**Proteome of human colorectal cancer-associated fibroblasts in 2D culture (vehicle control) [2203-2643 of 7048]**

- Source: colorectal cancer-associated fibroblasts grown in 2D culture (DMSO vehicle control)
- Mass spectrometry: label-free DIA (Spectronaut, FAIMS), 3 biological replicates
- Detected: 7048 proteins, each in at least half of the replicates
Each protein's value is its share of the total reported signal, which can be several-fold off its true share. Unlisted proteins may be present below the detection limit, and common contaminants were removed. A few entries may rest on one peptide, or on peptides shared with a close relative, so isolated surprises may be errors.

- NUP50, Nuclear pore complex protein Nup50	52 ppm
- ARAP1, Arf-GAP with Rho-GAP domain, ANK repeat and PH domain-containing protein 1	52 ppm
- QDPR, Dihydropteridine reductase	52 ppm
- ASCC3, Activating signal cointegrator 1 complex subunit 3	52 ppm
- IGBP1, Immunoglobulin-binding protein 1	52 ppm
- POLR1C, DNA-directed RNA polymerases I and III subunit RPAC1	52 ppm
- GNPDA2, Glucosamine-6-phosphate deaminase 2	51 ppm
- LPAR1, Lysophosphatidic acid receptor 1	51 ppm
- PPM1A, Protein phosphatase 1A	51 ppm
- GRPEL1, GrpE protein homolog 1, mitochondrial	51 ppm
- CHMP1A, Charged multivesicular body protein 1a	51 ppm
- ADAM9, Disintegrin and metalloproteinase domain-containing protein 9	51 ppm
- IRGQ, Immunity-related GTPase family Q protein	51 ppm
- MCMBP, Mini-chromosome maintenance complex-binding protein	51 ppm
- CRIP2, Cysteine-rich protein 2	51 ppm
- DOCK7, Dedicator of cytokinesis protein 7	51 ppm
- ERI3, ERI1 exoribonuclease 3	51 ppm
- LMAN2L, VIP36-like protein	51 ppm
- PRPS1, Ribose-phosphate pyrophosphokinase 1	51 ppm
- LSM7, U6 snRNA-associated Sm-like protein LSm7	51 ppm
- ARL6IP4, ADP-ribosylation factor-like protein 6-interacting protein 4	51 ppm
- TOR1AIP2, Torsin-1A-interacting protein 2	51 ppm
- IPO4, Importin-4	51 ppm
- NUDT19, Acyl-coenzyme A diphosphatase NUDT19	51 ppm
- LSM3, U6 snRNA-associated Sm-like protein LSm3	51 ppm
- GM2A, Ganglioside GM2 activator	51 ppm
- TECR, Very-long-chain enoyl-CoA reductase	51 ppm
- MSH2, DNA mismatch repair protein Msh2	51 ppm
- KIF2A, Kinesin-like protein KIF2A	51 ppm
- UBE2A, Ubiquitin-conjugating enzyme E2 A	51 ppm
- ATG7, Ubiquitin-like modifier-activating enzyme ATG7	51 ppm
- SPCS3, Signal peptidase complex subunit 3	51 ppm
- CAMK1D, Calcium/calmodulin-dependent protein kinase type 1D	51 ppm
- TMEM11, Transmembrane protein 11, mitochondrial	51 ppm
- NDUFA6, NADH dehydrogenase [ubiquinone] 1 alpha subcomplex subunit 6	51 ppm
- COMMD2, COMM domain-containing protein 2	51 ppm
- OVCA2, Esterase OVCA2	50 ppm
- ACOX1, Peroxisomal acyl-coenzyme A oxidase 1	50 ppm
- PNN, Pinin	50 ppm
- GUK1, Guanylate kinase	50 ppm
- ALDH1L2, Mitochondrial 10-formyltetrahydrofolate dehydrogenase	50 ppm
- GTPBP1, GTP-binding protein 1	50 ppm
- PFDN6, Prefoldin subunit 6	50 ppm
- GAPVD1, GTPase-activating protein and VPS9 domain-containing protein 1	50 ppm
- HS1BP3, HCLS1-binding protein 3	50 ppm
- DRG2, Developmentally-regulated GTP-binding protein 2	50 ppm
- GSDME, Gasdermin-E	50 ppm
- NT5DC2, 5'-nucleotidase domain-containing protein 2	50 ppm
- CHCHD2, Coiled-coil-helix-coiled-coil-helix domain-containing protein 2	50 ppm
- RPA1, Replication protein A 70 kDa DNA-binding subunit	50 ppm
- UBL5, Ubiquitin-like protein 5	50 ppm
- BYSL, Bystin	50 ppm
- PGPEP1, Pyroglutamyl-peptidase 1	50 ppm
- SCFD1, Sec1 family domain-containing protein 1	50 ppm
- TATDN1, Deoxyribonuclease TATDN1	50 ppm
- ECE1, Endothelin-converting enzyme 1	50 ppm
- MTHFD1L, Monofunctional C1-tetrahydrofolate synthase, mitochondrial	50 ppm
- ATL1, Atlastin-1	50 ppm
- CTSL, Procathepsin L	50 ppm
- SEC24B, Protein transport protein Sec24B	50 ppm
- ACADS, Short-chain specific acyl-CoA dehydrogenase, mitochondrial	50 ppm
- VPS11, Vacuolar protein sorting-associated protein 11 homolog	50 ppm
- PANK4, 4'-phosphopantetheine phosphatase	50 ppm
- PAK1, Serine/threonine-protein kinase PAK 1	50 ppm
- MRPL53, Large ribosomal subunit protein mL53	49 ppm
- NDUFB7, NADH dehydrogenase [ubiquinone] 1 beta subcomplex subunit 7	49 ppm
- TPBG, Trophoblast glycoprotein	49 ppm
- WDR26, WD repeat-containing protein 26	49 ppm
- METAP1, Methionine aminopeptidase 1	49 ppm
- KBTBD2, Kelch repeat and BTB domain-containing protein 2	49 ppm
- PXDN, Peroxidasin homolog	49 ppm
- RPE, Ribulose-phosphate 3-epimerase	49 ppm
- STK4, Serine/threonine-protein kinase 4	49 ppm
- HDDC2, 5'-deoxynucleotidase HDDC2	49 ppm
- SIGMAR1, Sigma non-opioid intracellular receptor 1	49 ppm
- HPCAL1, Hippocalcin-like protein 1	49 ppm
- KPNA3, Importin subunit alpha-4	49 ppm
- FKBP8, Peptidyl-prolyl cis-trans isomerase FKBP8	49 ppm
- RNMT, mRNA cap guanine-N(7) methyltransferase	49 ppm
- MRPL4, Large ribosomal subunit protein uL4m	49 ppm
- LARP7, La-related protein 7	49 ppm
- NUDT4B/NUDT4, Diphosphoinositol polyphosphate phosphohydrolase NUDT4B	49 ppm
- RAD21, Double-strand-break repair protein rad21 homolog	49 ppm
- MRPL44, Large ribosomal subunit protein mL44	49 ppm
- RRM2, Ribonucleoside-diphosphate reductase subunit M2	49 ppm
- SRP14, Signal recognition particle 14 kDa protein	49 ppm
- TOMM34, Mitochondrial import receptor subunit TOM34	49 ppm
- PPP4R1, Serine/threonine-protein phosphatase 4 regulatory subunit 1	49 ppm
- RAB32, Ras-related protein Rab-32	49 ppm
- PMPCA, Mitochondrial-processing peptidase subunit alpha	49 ppm
- DDX18, ATP-dependent RNA helicase DDX18	49 ppm
- MPG, DNA-3-methyladenine glycosylase	49 ppm
- PPP1CC, Serine/threonine-protein phosphatase PP1-gamma catalytic subunit	49 ppm
- ITGB5, Integrin beta-5	49 ppm
- VPS25, Vacuolar protein-sorting-associated protein 25	48 ppm
- CRYAB, Alpha-crystallin B chain	48 ppm
- TKFC, Triokinase/FMN cyclase	48 ppm
- AGFG1, Arf-GAP domain and FG repeat-containing protein 1	48 ppm
- ACSS3, Acyl-CoA synthetase short-chain family member 3, mitochondrial	48 ppm
- CTIF, CBP80/20-dependent translation initiation factor	48 ppm
- PTCD3, Small ribosomal subunit protein mS39	48 ppm
- CWF19L1, CWF19-like protein 1	48 ppm
- AASS, Alpha-aminoadipic semialdehyde synthase, mitochondrial	48 ppm
- VMP1, Vacuole membrane protein 1	48 ppm
- EXOC8, Exocyst complex component 8	48 ppm
- TLE1, Transducin-like enhancer protein 1	48 ppm
- COLEC12, Collectin-12	48 ppm
- CUL3, Cullin-3	48 ppm
- DDB2, DNA damage-binding protein 2	48 ppm
- NOC2L, Nucleolar complex protein 2 homolog	48 ppm
- CHID1, Chitinase domain-containing protein 1	48 ppm
- MRPL49, Large ribosomal subunit protein mL49	48 ppm
- MRPL45, Large ribosomal subunit protein mL45	48 ppm
- BANF1, Barrier-to-autointegration factor	48 ppm
- CPT2, Carnitine O-palmitoyltransferase 2, mitochondrial	48 ppm
- PRRC1, Protein PRRC1	48 ppm
- DST, Dystonin	48 ppm
- ANTXR2, Anthrax toxin receptor 2	48 ppm
- AFG3L2, Mitochondrial inner membrane m-AAA protease component AFG3L2	48 ppm
- NADSYN1, Glutamine-dependent NAD(+) synthetase	48 ppm
- CPSF3, Cleavage and polyadenylation specificity factor subunit 3	48 ppm
- CNN1, Calponin-1	48 ppm
- PSMG1, Proteasome assembly chaperone 1	48 ppm
- CDC42EP1, Cdc42 effector protein 1	47 ppm
- TRAPPC1, Trafficking protein particle complex subunit 1	47 ppm
- TRMT10C, tRNA methyltransferase 10 homolog C	47 ppm
- ACSF2, Medium-chain acyl-CoA ligase ACSF2, mitochondrial	47 ppm
- RETSAT, All-trans-retinol 13,14-reductase	47 ppm
- MRPL17, Large ribosomal subunit protein bL17m	47 ppm
- MRPL14, Large ribosomal subunit protein uL14m	47 ppm
- LAMC1, Laminin subunit gamma-1	47 ppm
- LIPA, Lysosomal acid lipase/cholesteryl ester hydrolase	47 ppm
- AGPAT1, 1-acyl-sn-glycerol-3-phosphate acyltransferase alpha	47 ppm
- DDX47, Probable ATP-dependent RNA helicase DDX47	47 ppm
- ABCF3, ATP-binding cassette sub-family F member 3	47 ppm
- EFL1, Elongation factor-like GTPase 1	47 ppm
- AFAP1, Actin filament-associated protein 1	47 ppm
- SELENOM, Selenoprotein M	47 ppm
- NKTR, NK-tumor recognition protein	47 ppm
- LUZP1, Leucine zipper protein 1	47 ppm
- MTREX, Exosome RNA helicase MTR4	47 ppm
- HSPA14, Heat shock 70 kDa protein 14	47 ppm
- EIF2D, Eukaryotic translation initiation factor 2D	47 ppm
- PRPS2, Ribose-phosphate pyrophosphokinase 2	47 ppm
- OSTF1, Osteoclast-stimulating factor 1	47 ppm
- SNX4, Sorting nexin-4	47 ppm
- VPS18, Vacuolar protein sorting-associated protein 18 homolog	47 ppm
- HNRNPLL, Heterogeneous nuclear ribonucleoprotein L-like	47 ppm
- ELAC2, Zinc phosphodiesterase ELAC protein 2	47 ppm
- CRABP2, Cellular retinoic acid-binding protein 2	47 ppm
- MSRB3, Methionine-R-sulfoxide reductase B3	47 ppm
- GLYR1, Cytokine-like nuclear factor N-PAC	47 ppm
- NECTIN2, Nectin-2	47 ppm
- SEH1L, Nucleoporin SEH1	47 ppm
- BOP1, Ribosome biogenesis protein BOP1	47 ppm
- FSTL1, Follistatin-related protein 1	47 ppm
- PTTG1IP, Pituitary tumor-transforming gene 1 protein-interacting protein	47 ppm
- SMARCA5, SWI/SNF-related matrix-associated actin-dependent regulator of chromatin subfamily A member 5	47 ppm
- EIF2B2, Translation initiation factor eIF2B subunit beta	47 ppm
- TMX4, Thioredoxin-related transmembrane protein 4	47 ppm
- JAK1, Tyrosine-protein kinase JAK1	47 ppm
- DIAPH2, Protein diaphanous homolog 2	47 ppm
- TAP2, Antigen peptide transporter 2	46 ppm
- VPS33A, Vacuolar protein sorting-associated protein 33A	46 ppm
- EIF5B, Eukaryotic translation initiation factor 5B	46 ppm
- DIS3, Exosome complex exonuclease RRP44	46 ppm
- ACSL1, Long-chain-fatty-acid--CoA ligase 1	46 ppm
- CNOT3, CCR4-NOT transcription complex subunit 3	46 ppm
- ACVR1, Activin receptor type-1	46 ppm
- RRP1, Ribosomal RNA processing protein 1 homolog A	46 ppm
- VPS35L, VPS35 endosomal protein-sorting factor-like	46 ppm
- SNRPGP15/SNRPG, Putative small nuclear ribonucleoprotein G-like protein 15	46 ppm
- USP47, Ubiquitin carboxyl-terminal hydrolase 47	46 ppm
- ALDH1B1, Aldehyde dehydrogenase X, mitochondrial	46 ppm
- ITSN1, Intersectin-1	46 ppm
- NEK9, Serine/threonine-protein kinase Nek9	46 ppm
- RER1, Protein RER1	46 ppm
- PDS5A, Sister chromatid cohesion protein PDS5 homolog A	46 ppm
- LSM2, U6 snRNA-associated Sm-like protein LSm2	46 ppm
- RGS10, Regulator of G-protein signaling 10	46 ppm
- DAPK3, Death-associated protein kinase 3	46 ppm
- ARL6IP1, ADP-ribosylation factor-like protein 6-interacting protein 1	46 ppm
- MRPS26, Small ribosomal subunit protein mS26	46 ppm
- TBC1D15, TBC1 domain family member 15	46 ppm
- MTOR, Serine/threonine-protein kinase mTOR	46 ppm
- SMC4, Structural maintenance of chromosomes protein 4	46 ppm
- NOC3L, Nucleolar complex protein 3 homolog	46 ppm
- C1R, Complement C1r subcomponent	46 ppm
- BPNT2, Golgi-resident adenosine 3',5'-bisphosphate 3'-phosphatase	46 ppm
- NSMAF, Protein FAN	46 ppm
- SNAP29, Synaptosomal-associated protein 29	46 ppm
- WASHC2A, WASH complex subunit 2A	46 ppm
- HDHD2, Haloacid dehalogenase-like hydrolase domain-containing protein 2	46 ppm
- PITPNA, Phosphatidylinositol transfer protein alpha isoform	45 ppm
- USP7, Ubiquitin carboxyl-terminal hydrolase 7	45 ppm
- MAN2B2, Epididymis-specific alpha-mannosidase	45 ppm
- PSMF1, Proteasome inhibitor PI31 subunit	45 ppm
- PPP1R12C, Protein phosphatase 1 regulatory subunit 12C	45 ppm
- TBK1, Serine/threonine-protein kinase TBK1	45 ppm
- SRSF10, Serine/arginine-rich splicing factor 10	45 ppm
- FANCI, Fanconi anemia group I protein	45 ppm
- PDS5B, Sister chromatid cohesion protein PDS5 homolog B	45 ppm
- EPM2AIP1, EPM2A-interacting protein 1	45 ppm
- PNPLA6, Patatin-like phospholipase domain-containing protein 6	45 ppm
- TRNT1, CCA tRNA nucleotidyltransferase 1, mitochondrial	45 ppm
- MRPL27, Large ribosomal subunit protein bL27m	45 ppm
- PTRH2, Peptidyl-tRNA hydrolase 2, mitochondrial	45 ppm
- TBC1D17, TBC1 domain family member 17	45 ppm
- RND3, Rho-related GTP-binding protein RhoE	45 ppm
- GSK3B, Glycogen synthase kinase-3 beta	45 ppm
- TRIM22, E3 ubiquitin-protein ligase TRIM22	45 ppm
- FAM162A, Protein FAM162A	45 ppm
- CCZ1B/CCZ1, Vacuolar fusion protein CCZ1 homolog B	45 ppm
- OSBPL1A, Oxysterol-binding protein-related protein 1	45 ppm
- ARIH1, E3 ubiquitin-protein ligase ARIH1	45 ppm
- PAXX, Protein PAXX	45 ppm
- PLAA, Phospholipase A-2-activating protein	45 ppm
- IFIH1, Interferon-induced helicase C domain-containing protein 1	45 ppm
- MRPS18A, Large ribosomal subunit protein mL66	45 ppm
- CPSF1, Cleavage and polyadenylation specificity factor subunit 1	45 ppm
- SDSL, Serine dehydratase-like	45 ppm
- PCM1, Pericentriolar material 1 protein	45 ppm
- LGALS8, Galectin-8	45 ppm
- PCID2, PCI domain-containing protein 2	45 ppm
- PAPSS2, Bifunctional 3'-phosphoadenosine 5'-phosphosulfate synthase 2	44 ppm
- KIRREL1, Kin of IRRE-like protein 1	44 ppm
- LOX, Protein-lysine 6-oxidase	44 ppm
- YARS2, Tyrosine--tRNA ligase, mitochondrial	44 ppm
- CROT, Peroxisomal carnitine O-octanoyltransferase	44 ppm
- POLDIP2, Polymerase delta-interacting protein 2	44 ppm
- DCAF8, DDB1- and CUL4-associated factor 8	44 ppm
- DCN, Decorin	44 ppm
- CMBL, Carboxymethylenebutenolidase homolog	44 ppm
- WDR43, WD repeat-containing protein 43	44 ppm
- PDXK, Pyridoxal kinase	44 ppm
- SMCHD1, Structural maintenance of chromosomes flexible hinge domain-containing protein 1	44 ppm
- TFRC, Transferrin receptor protein 1	44 ppm
- STX12, Syntaxin-12	44 ppm
- MRPL46, Large ribosomal subunit protein mL46	44 ppm
- UTP6, U3 small nucleolar RNA-associated protein 6 homolog	44 ppm
- STK38, Serine/threonine-protein kinase 38	44 ppm
- STAG2, Cohesin subunit SA-2	44 ppm
- PLA2G4A, Cytosolic phospholipase A2	44 ppm
- EI24, Etoposide-induced protein 2.4 homolog	44 ppm
- BABAM1, BRISC and BRCA1-A complex member 1	44 ppm
- RNF40, E3 ubiquitin-protein ligase BRE1B	44 ppm
- ZC3H7B, Zinc finger CCCH domain-containing protein 7B	44 ppm
- MAGT1, Dolichyl-diphosphooligosaccharide--protein glycosyltransferase subunit MAGT1	44 ppm
- SHFL, Shiftless antiviral inhibitor of ribosomal frameshifting protein	44 ppm
- THBS1, Thrombospondin-1	44 ppm
- RAE1, mRNA export factor RAE1	44 ppm
- LEMD3, Inner nuclear membrane protein Man1	44 ppm
- EPS8L2, Epidermal growth factor receptor kinase substrate 8-like protein 2	43 ppm
- TCIRG1, V-type proton ATPase 116 kDa subunit a 3	43 ppm
- HRAS, GTPase HRas	43 ppm
- FKBP14, Peptidyl-prolyl cis-trans isomerase FKBP14	43 ppm
- SNX33, Sorting nexin-33	43 ppm
- TSPAN9, Tetraspanin-9	43 ppm
- CDK6, Cyclin-dependent kinase 6	43 ppm
- IRF3, Interferon regulatory factor 3	43 ppm
- RTRAF, RNA transcription, translation and transport factor protein	43 ppm
- ATE1, Arginyl-tRNA--protein transferase 1	43 ppm
- LLGL1, Lethal(2) giant larvae protein homolog 1	43 ppm
- MGLL, Monoglyceride lipase	43 ppm
- PEA15, Astrocytic phosphoprotein PEA-15	43 ppm
- ARHGEF17, Rho guanine nucleotide exchange factor 17	43 ppm
- CTTNBP2NL, CTTNBP2 N-terminal-like protein	43 ppm
- TEX10, Testis-expressed protein 10	43 ppm
- PUM1, Pumilio homolog 1	43 ppm
- TRIP13, Pachytene checkpoint protein 2 homolog	43 ppm
- ENOPH1, Enolase-phosphatase E1	43 ppm
- TARDBP, TAR DNA-binding protein 43	43 ppm
- QNG1, Queuosine 5'-phosphate N-glycosylase/hydrolase	43 ppm
- TMTC3, Protein O-mannosyl-transferase TMTC3	43 ppm
- CMPK2, UMP-CMP kinase 2, mitochondrial	43 ppm
- DNMT1, DNA (cytosine-5)-methyltransferase 1	43 ppm
- U2SURP, U2 snRNP-associated SURP motif-containing protein	43 ppm
- GALK2, N-acetylgalactosamine kinase	43 ppm
- STAG1, Cohesin subunit SA-1	43 ppm
- MRPL54, Large ribosomal subunit protein mL54	43 ppm
- PCYT2, Ethanolamine-phosphate cytidylyltransferase	43 ppm
- DAB2, Disabled homolog 2	43 ppm
- LNPK, Endoplasmic reticulum junction formation protein lunapark	43 ppm
- SPATA20, Spermatogenesis-associated protein 20	43 ppm
- MRPS27, Small ribosomal subunit protein mS27	43 ppm
- MSH6, DNA mismatch repair protein Msh6	43 ppm
- ENG, Endoglin	43 ppm
- ARFGAP1, ADP-ribosylation factor GTPase-activating protein 1	43 ppm
- MON2, Protein MON2 homolog	43 ppm
- CIAPIN1, Anamorsin	43 ppm
- MPZL1, Myelin protein zero-like protein 1	43 ppm
- PELO, Protein pelota homolog	42 ppm
- ALDH16A1, Aldehyde dehydrogenase family 16 member A1	42 ppm
- OSBPL8, Oxysterol-binding protein-related protein 8	42 ppm
- VMA22, Vacuolar ATPase assembly protein VMA22	42 ppm
- SNX6, Sorting nexin-6	42 ppm
- GNAI1, Guanine nucleotide-binding protein G(i) subunit alpha-1	42 ppm
- EBNA1BP2, Probable rRNA-processing protein EBP2	42 ppm
- RAB5A, Ras-related protein Rab-5A	42 ppm
- MMAB, Corrinoid adenosyltransferase MMAB	42 ppm
- DBR1, Lariat debranching enzyme	42 ppm
- LIG3, DNA ligase 3	42 ppm
- USP8, Ubiquitin carboxyl-terminal hydrolase 8	42 ppm
- EIF3H, Eukaryotic translation initiation factor 3 subunit H	42 ppm
- FHL3, Four and a half LIM domains protein 3	42 ppm
- GCDH, Glutaryl-CoA dehydrogenase, mitochondrial	42 ppm
- GNAI3, Guanine nucleotide-binding protein G(i) subunit alpha-3	42 ppm
- IK, Protein Red	42 ppm
- HECTD1, E3 ubiquitin-protein ligase HECTD1	42 ppm
- RASA1, Ras GTPase-activating protein 1	42 ppm
- EEPD1, Endonuclease/exonuclease/phosphatase family domain-containing protein 1	42 ppm
- SMAD3, Mothers against decapentaplegic homolog 3	42 ppm
- CFDP1, Craniofacial development protein 1	42 ppm
- TBC1D9B, TBC1 domain family member 9B	42 ppm
- HMGB3, High mobility group protein B3	42 ppm
- PDPR, Pyruvate dehydrogenase phosphatase regulatory subunit, mitochondrial	42 ppm
- EXTL2, Exostosin-like 2	42 ppm
- METAP2, Methionine aminopeptidase 2	42 ppm
- MRI1, Methylthioribose-1-phosphate isomerase	42 ppm
- SNRPB2, U2 small nuclear ribonucleoprotein B''	42 ppm
- ARL2, ADP-ribosylation factor-like protein 2	42 ppm
- FIP1L1, Pre-mRNA 3'-end-processing factor FIP1	42 ppm
- PIN4, Peptidyl-prolyl cis-trans isomerase NIMA-interacting 4	42 ppm
- EMC3, ER membrane protein complex subunit 3	42 ppm
- AACS, Acetoacetyl-CoA synthetase	42 ppm
- VKORC1, Vitamin K epoxide reductase complex subunit 1	42 ppm
- EARS2, Nondiscriminating glutamyl-tRNA synthetase EARS2, mitochondrial	42 ppm
- PIK3C2A, Phosphatidylinositol 4-phosphate 3-kinase C2 domain-containing subunit alpha	42 ppm
- NCOA5, Nuclear receptor coactivator 5	42 ppm
- TWSG1, Twisted gastrulation protein homolog 1	42 ppm
- PHPT1, 14 kDa phosphohistidine phosphatase	42 ppm
- SPG21, Maspardin	42 ppm
- LSM8, U6 snRNA-associated Sm-like protein LSm8	42 ppm
- FECH, Ferrochelatase, mitochondrial	41 ppm
- PARP10, Protein mono-ADP-ribosyltransferase PARP10	41 ppm
- GLT8D1, Glycosyltransferase 8 domain-containing protein 1	41 ppm
- CTSS, Cathepsin S	41 ppm
- CDH2, Cadherin-2	41 ppm
- RASA3, Ras GTPase-activating protein 3	41 ppm
- PRP4K, Serine/threonine-protein kinase PRP4 homolog	41 ppm
- RRP9, U3 small nucleolar RNA-interacting protein 2	41 ppm
- MAP2K2, Dual specificity mitogen-activated protein kinase kinase 2	41 ppm
- ABHD12, Lysophosphatidylserine lipase ABHD12	41 ppm
- NAGA, Alpha-N-acetylgalactosaminidase	41 ppm
- SRSF11, Serine/arginine-rich splicing factor 11	41 ppm
- PCBP3, Poly(rC)-binding protein 3	41 ppm
- MPP1, 55 kDa erythrocyte membrane protein	41 ppm
- OGT, UDP-N-acetylglucosamine--peptide N-acetylglucosaminyltransferase 110 kDa subunit	41 ppm
- UBE2H, Ubiquitin-conjugating enzyme E2 H	41 ppm
- PXK, PX domain-containing protein kinase-like protein	41 ppm
- AP3M2, AP-3 complex subunit mu-2	41 ppm
- ASH2L, Set1/Ash2 histone methyltransferase complex subunit ASH2	41 ppm
- CD82, CD82 antigen	41 ppm
- LSM14A, Protein LSM14 homolog A	41 ppm
- MRPS28, Small ribosomal subunit protein bS1m	41 ppm
- NUP62, Nuclear pore glycoprotein p62	41 ppm
- TK1, Thymidine kinase, cytosolic	41 ppm
- NOMO3/NOMO2, BOS complex subunit NOMO3	41 ppm
- STAU1, Double-stranded RNA-binding protein Staufen homolog 1	41 ppm
- CLPX, ATP-dependent clpX-like chaperone, mitochondrial	41 ppm
- USP15, Ubiquitin carboxyl-terminal hydrolase 15	41 ppm
- ABHD14B, Putative protein-lysine deacylase ABHD14B	41 ppm
- PBRM1, Protein polybromo-1	41 ppm
- RAB27A, Ras-related protein Rab-27A	41 ppm
- CEP170, Centrosomal protein of 170 kDa	41 ppm
- NECAP2, Adaptin ear-binding coat-associated protein 2	41 ppm
- PALS2, Protein PALS2	41 ppm
- POLR2B, DNA-directed RNA polymerase II subunit RPB2	41 ppm
- BAG6, Large proline-rich protein BAG6	41 ppm
- PQBP1, Polyglutamine-binding protein 1	41 ppm
- PDAP1, 28 kDa heat- and acid-stable phosphoprotein	40 ppm
- TBC1D23, TBC1 domain family member 23	40 ppm
- SYNJ2BP, Synaptojanin-2-binding protein	40 ppm
- RPS23, Small ribosomal subunit protein uS12	40 ppm
- FCSK, L-fucose kinase	40 ppm
- SEC16A, Protein transport protein Sec16A	40 ppm
- PUS1, Pseudouridylate synthase 1 homolog	40 ppm
- MTCL1, Microtubule cross-linking factor 1	40 ppm
- NSFL1C, NSFL1 cofactor p47	40 ppm
- STRIP1, Striatin-interacting protein 1	40 ppm
- IDH3G, Isocitrate dehydrogenase [NAD] subunit gamma, mitochondrial	40 ppm
- ZW10, Centromere/kinetochore protein zw10 homolog	40 ppm
- MKI67, Proliferation marker protein Ki-67	40 ppm
- ACSF3, Malonate--CoA ligase ACSF3, mitochondrial	40 ppm
- MRPL21, Large ribosomal subunit protein bL21m	40 ppm
- MPI, Mannose-6-phosphate isomerase	40 ppm
- USP10, Ubiquitin carboxyl-terminal hydrolase 10	40 ppm
- ASNS, Asparagine synthetase [glutamine-hydrolyzing]	40 ppm
- STX5, Syntaxin-5	40 ppm
- TRAPPC4, Trafficking protein particle complex subunit 4	40 ppm
- UNC119B, Protein unc-119 homolog B	40 ppm
- PPP1R9B, Neurabin-2	40 ppm
- GOLPH3, Golgi phosphoprotein 3	40 ppm
- RUFY1, RUN and FYVE domain-containing protein 1	40 ppm
- SNX17, Sorting nexin-17	40 ppm
- MRPL28, Large ribosomal subunit protein bL28m	40 ppm
- MRPS31, Small ribosomal subunit protein mS31	40 ppm
- RFC2, Replication factor C subunit 2	40 ppm
- NBAS, NBAS subunit of NRZ tethering complex	40 ppm
- UCHL3, Ubiquitin carboxyl-terminal hydrolase isozyme L3	40 ppm
- KIF13B, Kinesin-like protein KIF13B	40 ppm
- YIPF4, Protein YIPF4	40 ppm
- CDC40, Pre-mRNA-processing factor 17	39 ppm
- TBC1D24, TBC1 domain family member 24	39 ppm
- IMP3, U3 small nucleolar ribonucleoprotein protein IMP3	39 ppm
- FYTTD1, UAP56-interacting factor	39 ppm
- VPS29, Vacuolar protein sorting-associated protein 29	39 ppm
- ZC3H11A, Zinc finger CCCH domain-containing protein 11A	39 ppm
- MAN2A1, Alpha-mannosidase 2	39 ppm
- IAH1, Isoamyl acetate-hydrolyzing esterase 1 homolog	39 ppm
- TBC1D13, TBC1 domain family member 13	39 ppm
- GOLGB1, Golgin subfamily B member 1	39 ppm
- RAB8B, Ras-related protein Rab-8B	39 ppm
- EXOC6B, Exocyst complex component 6B	39 ppm
- MAPRE2, Microtubule-associated protein RP/EB family member 2	39 ppm
- EGFR, Epidermal growth factor receptor	39 ppm
- GLIPR2, Golgi-associated plant pathogenesis-related protein 1	39 ppm
- RPL22L1, Ribosomal protein eL22-like	39 ppm
- PPIL1, Peptidyl-prolyl cis-trans isomerase-like 1	39 ppm
- ARMCX3, Armadillo repeat-containing X-linked protein 3	39 ppm
- PIEZO1, Piezo-type mechanosensitive ion channel component 1	39 ppm
- CD2BP2, CD2 antigen cytoplasmic tail-binding protein 2	39 ppm
- NEDD4, E3 ubiquitin-protein ligase NEDD4	39 ppm
- APOOL, MICOS complex subunit MIC27	39 ppm
- SPCS1, Signal peptidase complex subunit 1	39 ppm
- PLCD1, 1-phosphatidylinositol 4,5-bisphosphate phosphodiesterase delta-1	39 ppm
- ANKRD13A, Ankyrin repeat domain-containing protein 13A	39 ppm
- MAP4K4, Mitogen-activated protein kinase kinase kinase kinase 4	39 ppm
- NUMBL, Numb-like protein	39 ppm
- NT5C, 5'(3')-deoxyribonucleotidase, cytosolic type	39 ppm
- PTPRK, Receptor-type tyrosine-protein phosphatase kappa	39 ppm
- RBM12B, RNA-binding protein 12B	39 ppm
- CEMIP, Cell migration-inducing and hyaluronan-binding protein	39 ppm
- MAGEC2, Melanoma-associated antigen C2	39 ppm
- DIAPH1, Protein diaphanous homolog 1	39 ppm
- RAB9A, Ras-related protein Rab-9A	39 ppm
- RAB13, Ras-related protein Rab-13	39 ppm
- NXF1, Nuclear RNA export factor 1	39 ppm
- PTRHD1, Putative peptidyl-tRNA hydrolase PTRHD1	39 ppm
- PON2, Serum paraoxonase/arylesterase 2	39 ppm
- TTC9C, Tetratricopeptide repeat protein 9C	39 ppm